**Proteus mirabilis prfA Peptide chain release factor 1 [B4EVR7]**

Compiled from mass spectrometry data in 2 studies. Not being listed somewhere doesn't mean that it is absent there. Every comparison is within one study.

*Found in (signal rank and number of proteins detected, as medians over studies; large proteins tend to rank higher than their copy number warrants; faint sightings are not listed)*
  cultured cells: #460 of 1700 (1 study)
  biofilm (Proteus mirabilis with Escherichia coli with Enterococcus faecalis): #1100 of 5700 (1 study)
  biofilm (Proteus mirabilis with Escherichia coli): #1100 of 5300 (1 study)
  biofilm (Proteus mirabilis with Enterococcus faecalis): #1200 of 5000 (1 study)